== Centromere protein R (Itgb3bp), Mus musculus [Q9CQ82] ==

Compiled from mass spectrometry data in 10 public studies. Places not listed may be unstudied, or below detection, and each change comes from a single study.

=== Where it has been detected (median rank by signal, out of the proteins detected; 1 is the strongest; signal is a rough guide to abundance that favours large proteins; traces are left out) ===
* round spermatids: #3600 of 7000 (1 study)
* embryonic stem cells: #4400 of 6600 (2 studies, 3900 to 4900)
* pluripotent stem cells: #4600 of 7000 (1 study)

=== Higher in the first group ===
* Acly shRNA knockdown vs control [mouse C3H10T1/2 cells]: 2.7× (n=3)
* Ndufs4 knockout vs non-targeting control [allograft tumors of mouse melanoma cells grown in C57BL/6 mice]: 1.6× (n=4)
* zygotene vs leptotene spermatocytes [sorted male germ cells from mouse testis]: 1.6× (n=3)

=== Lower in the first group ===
* Myc knockout vs control [splenic follicular B cells from mice, sorted and activated in culture with anti-IgM and IL-4 for 24 h]: quantified only in Control (n=3)
* FOXK1 overexpression vs empty vector, both activated with CD3/CD28 for 48 h [primary CD4+ T cells from mice transduced with a Foxk1 vector vs primary CD4+ T cells from mice transduced with an empty vector]: 2.3× (n=4)
* Elp3 knockout vs control, both with 50 nM rapamycin [mouse EPP2 pancreatic cancer cells with doxycycline-induced Cas9]: 1.6× (n=5)
* round spermatids vs late diplotene spermatocytes [sorted male germ cells from mouse testis]: 1.8× (n=3)

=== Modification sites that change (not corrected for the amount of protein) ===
* S71 phosphorylation (Q9CQ82): Ybx1 shRNA knockdown vs non-targeting shRNA [mouse Ba/F3 pro-B cells expressing JAK2 V617F]: 2.8× lower (n=4)